SMc04008-like domain-containing protein (PA3440) in Pseudomonas aeruginosa

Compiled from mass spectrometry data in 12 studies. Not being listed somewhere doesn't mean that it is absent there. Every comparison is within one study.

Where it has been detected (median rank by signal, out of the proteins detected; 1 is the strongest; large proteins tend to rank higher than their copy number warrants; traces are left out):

• cultured cells; rank 720 of 2800 (9 studies, middle half 690 to 1100)
• cultured cells (Pseudomonas aeruginosa with Pseudomonas phage phiKZ); rank 1100 of 3000 (2 studies, 770 to 1400)

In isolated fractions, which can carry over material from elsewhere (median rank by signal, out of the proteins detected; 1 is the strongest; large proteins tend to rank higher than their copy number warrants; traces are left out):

• cultured cells, soluble fraction; rank 180 of 2200 (1 study)
• cultured cells, extracellular vesicles; rank 480 of 1800 (1 study)

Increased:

• Pseudomonas aeruginosa PAO1 cells; 10 µM D3 vs DMSO: 1.9-fold (n=4)

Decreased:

• Pseudomonas aeruginosa clinical isolate LESB58 grown in cation-adjusted Mueller-Hinton broth; carbenicillin (4 h) vs untreated 4 h control: 2.1-fold (n=4)